Flavobacterium johnsoniae Fjoh_1400 (Candidate alpha-glucosidase Glycoside hydrolase family 97) [A5FK37]

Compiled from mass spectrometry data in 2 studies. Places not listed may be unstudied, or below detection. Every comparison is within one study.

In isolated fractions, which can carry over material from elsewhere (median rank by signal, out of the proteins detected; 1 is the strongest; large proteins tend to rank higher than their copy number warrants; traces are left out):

- cultured cells, soluble fraction; rank 350 of 2400 (1 study)
- cultured cells, culture medium; rank 340 of 1200 (1 study)
- cultured cells, outer membrane; rank 510 of 1800 (1 study)

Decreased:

- lolB1 deletion vs wild type — outer membrane fraction of Flavobacterium johnsoniae UW101 grown in CYE medium — 3.2× (n=5)